Title: ACOT7 Isoform of A0A9L0SR28, Acyl-CoA thioesterase 7, Equus caballus

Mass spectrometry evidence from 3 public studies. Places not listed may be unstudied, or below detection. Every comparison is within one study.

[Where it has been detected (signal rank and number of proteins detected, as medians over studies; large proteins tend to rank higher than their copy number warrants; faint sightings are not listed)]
- myofibroblasts  rank 1200 of 3200 (1 study)
- left atrium  rank 1600 of 3100 (1 study)
- right atrium  rank 2300 of 3900 (2 studies, 1500 to 3100)